## KH type-2 domain-containing protein (LOC100800747) in Glycine max

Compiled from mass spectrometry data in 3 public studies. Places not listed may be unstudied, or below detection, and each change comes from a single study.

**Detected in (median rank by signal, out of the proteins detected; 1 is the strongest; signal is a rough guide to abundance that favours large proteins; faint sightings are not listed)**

radicle  no. 67 of 3100 (1 study)
miso (microbial community with Glycine max)  no. 90 of 1200 (1 study)
tofu  no. 140 of 1300 (1 study)
tempeh (microbial community with Glycine max)  no. 340 of 1100 (1 study)
root  no. 2800 of 5500 (1 study)